# tin-9.1 (Mitochondrial import inner membrane translocase subunit Tim9) in Caenorhabditis elegans

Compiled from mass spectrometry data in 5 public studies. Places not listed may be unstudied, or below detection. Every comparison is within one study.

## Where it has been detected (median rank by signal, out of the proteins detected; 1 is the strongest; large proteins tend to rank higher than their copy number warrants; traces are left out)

- whole animal | #1400 of 4300 (1 study)
- whole body | #3000 of 5100 (3 studies, 1500 to 4100)

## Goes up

- daf-2(e1370) vs wild type, both at day 15 of adulthood — whole adult C. elegans worms — 1.7× (n=4)

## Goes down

- mobility class C vs mobility class B — single whole aged Caenorhabditis elegans worms — 1.7× (n=10)